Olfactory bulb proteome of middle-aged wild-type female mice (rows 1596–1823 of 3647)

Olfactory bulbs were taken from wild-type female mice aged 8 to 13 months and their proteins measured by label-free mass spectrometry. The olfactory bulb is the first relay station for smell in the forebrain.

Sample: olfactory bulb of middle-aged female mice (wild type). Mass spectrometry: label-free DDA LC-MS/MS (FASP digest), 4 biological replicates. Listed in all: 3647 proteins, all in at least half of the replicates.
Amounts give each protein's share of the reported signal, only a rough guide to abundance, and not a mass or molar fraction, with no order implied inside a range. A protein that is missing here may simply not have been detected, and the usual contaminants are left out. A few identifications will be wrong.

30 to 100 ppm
Abhd10 [Q6PE15]; Acaca [Q5SWU9]; Acadsb [Q9DBL1]; Acat2 [Q8CAY6]; Acbd7 [Q9D258]; Acss2 [Q9QXG4]; Adap1 [E9PY16]; Adgrl3 [Q80TS3]; Akr1b10 [G5E895]; Akr1e2 [Q9DCT1]; Aldh1b1 [Q9CZS1]; Anapc1 [P53995]; Ank2 [S4R2R5]; Ankrd34a [B2RW11]; Anxa2 [P07356]; Anxa7 [Q07076]; Ap1m1 [P35585]; Apba1 [B2RUJ5]; Appl2 [Q8K3G9]; Aprt [P08030]; Arfgap2 [Q99K28]; Arfgef1 [G3X9K3]; Arid1a [A2BH40].
Arpc5 [Q9CPW4]; Arpin [Q9D0A3]; Arsb [P50429]; Arvcf [P98203]; As3mt [Q91WU5]; Aspscr1 [Q8VBT9]; Atox1 [O08997]; Atp5f1a [Q03265]; Atp6v0c [P63082]; Atxn2 [O70305]; Bcl2l13 [P59017]; Bola2 [Q8BGS2]; C2cd4c [Q5HZI2]; C3 [P01027]; Carns1 [Q6ZPS2]; Casp3 [P70677]; Cbx5 [Q61686]; Ccdc124 [Q9D8X2]; Ccdc6 [D3YZP9]; Ccdc88a [Q5SNZ0]; Cdh10 [P70408]; Cfap36 [Q8C6E0]; Ckap4 [Q8BMK4].
Clic1 [Q9Z1Q5]; Cmc1 [Q9CPZ8]; Coa3 [Q9D2R6]; Comtd1 [Q8BIG7]; Cpsf7 [Q8BTV2]; Csnk1d [Q9DC28]; Ctsz [Q9WUU7]; Cyb5r1 [Q9DB73]; Cyth2 [P63034]; Dag1 [Q62165]; Dbn1 [Q9QXS6]; Dctn6 [Q9WUB4]; Ddt [O35215]; Dennd4c [A6H8H2]; Denr [Q9CQJ6]; Dgki [D3YWQ0]; Dgkz [Q80UP3]; Dhrs7b [Q99J47]; Dst [Q91ZU6]; Ehd1 [Q9WVK4]; Eif1b [Q9CXU9]; Eif5 [P59325]; Elmo2 [Q8BHL5].
Emc4 [Q9CZX9]; Erlin2 [Q8BFZ9]; Exoc5 [Q3TPX4]; Exog [Q8C163]; Ezr [P26040]; Fahd1 [Q8R0F8]; Fam120c [Q8C3F2]; Fam162a [Q9D6U8]; Fbxl16 [A2RT62]; Fkbp2 [P45878]; Fsd1l [Q8BYN5]; Gabra3 [P26049]; Gfer [P56213]; Gga1 [Q8R0H9]; Gigyf2 [Q6Y7W8]; Gldc [Q91W43]; Glg1 [Q61543]; Gm20425 [E9Q035]; Gpc1 [Q9QZF2]; Gpx1 [P11352]; Grm1 [P97772]; Gtf2i [Q9ESZ8]; Hcn4 [O70507].
Hdac6 [Q9Z2V5]; Hnrnpdl [D3YTQ3]; Hnrnpul1 [Q8VDM6]; Homer2 [Q9QWW1]; Hsd17b12 [O70503]; Ighm [P01872]; Inpp1 [P49442]; Itgb1 [P09055]; Jmy [Q9QXM1]; Kcnj3 [P63250]; Kif1a [P33173]; Kif3a [P28741]; Kif3b [Q61771]; Kif5c [P28738]; Klc3 [Q91W40]; Kng1 [O08677]; Lama4 [P97927]; Limd2 [Q8BGB5]; Lnpk [Q7TQ95]; Lrrc57 [Q9D1G5]; Lrrc7 [Q80TE7]; Mcu [Q3UMR5]; Mdm1 [Q9D067].
Meak7 [Q8K0P3]; Mfn2 [Q80U63]; Mgst3 [Q9CPU4]; Mical3 [Q8CJ19]; Micos13 [Q8R404]; Micu1 [Q8VCX5]; Micu3 [Q9CTY5]; Mogs [Q80UM7]; Mpi [Q924M7]; Mtor [Q9JLN9]; Mycbp2 [Q7TPH6]; Nav1 [Q8CH77]; Ncald [Q91X97]; Ncln [Q8VCM8]; Nhsl2 [B1AXH1]; Nmral1 [Q8K2T1]; Nmt1 [O70310]; Nova2 [A0A1W2P872]; Ntrk2 [P15209]; Nup98 [Q6PFD9]; Ociad1 [Q9CRD0]; Oplah [Q8K010]; Pcdh7 [A2RS43].
Pcp4l1 [Q6W8Q3]; Pde4d [Q01063]; Phldb1 [Q6PDH0]; Picalm [Q7M6Y3]; Pkp4 [Q68FH0]; Plcl1 [Q3USB7]; Pls3 [Q99K51]; Polr2a [P08775]; Ppm1k [Q8BXN7]; Ppp1r21 [Q3TDD9]; Ppp6c [Q9CQR6]; Prpf31 [Q8CCF0]; Prr36 [E9PV26]; Psat1 [Q99K85]; Psmd12 [Q9D8W5]; Psmd7 [P26516]; Pten [O08586]; Puf60 [Q3UEB3]; Pycr2 [Q922Q4]; Rab34 [Q64008]; Rab35 [Q6PHN9]; Rabif [Q91X96]; Rabl6 [Q5U3K5].
Rangap1 [P46061]; Rap1gap2 [Q5SVL6]; Reep2 [Q8VCD6]; Rnf214 [Q8BFU3]; Rpl27 [P61358]; Rpl9 [P51410]; Rps15a [P62245]; Rrbp1 [Q99PL5]; Ryr2 [E9Q401]; Serpina3k [P07759]; Sf3b3 [Q921M3]; Shfl [Q8CAK3]; Shisa8 [J3QNX5]; Sltm [Q8CH25]; Smap [Q9R0P4]; Snph [Q80U23]; Snx1 [Q9WV80]; Snx27 [Q3UHD6]; Sod2 [P09671]; Srm [Q64674]; Srr [Q9QZX7]; Srsf2 [Q62093]; Srsf6 [Q3TWW8].
Stk24 [Q99KH8]; Stom [P54116]; Stoml2 [Q99JB2]; Strap [Q9Z1Z2]; Sugp2 [Q8CH09]; Sult4a1 [P63046]; Sumo1 [P63166]; Suox [Q8R086]; Supt16h [Q920B9]; Sympk [Q80X82]; Synpr [Q8BGN8]; Syt6 [Q9R0N8]; Tbcd [Q8BYA0]; Tbl1xr1 [Q8BHJ5]; Tcerg1 [Q8CGF7]; Tenm4 [Q3UHK6]; Them6 [Q80ZW2]; Tiam1 [Q60610]; Tinagl1 [Q99JR5]; Tiprl [Q8BH58]; Tmem163 [Q8C996]; Tmem35a [Q9D328]; Tmod1 [P49813].
Tmpo [Q61029]; Top2b [Q64511]; Tpbg [Q9Z0L0]; Tpp2 [Q64514]; Tra2b [P62996]; Trim3 [Q9R1R2]; Trio [Q0KL02]; Trir [Q9D735]; Tsfm [Q9CZR8]; Tsg101 [Q61187]; Ttc1 [Q91Z38]; Ttll12 [Q3UDE2]; Ubtf [P25976]; Ufc1 [Q9CR09]; Usp7 [Q6A4J8]; Usp9x [P70398]; Vps4a [Q8VEJ9]; Vps52 [Q8C754]; Washc2 [Q6PGL7]; Wipi2 [Q80W47]; Ylpm1 [D3YWX2].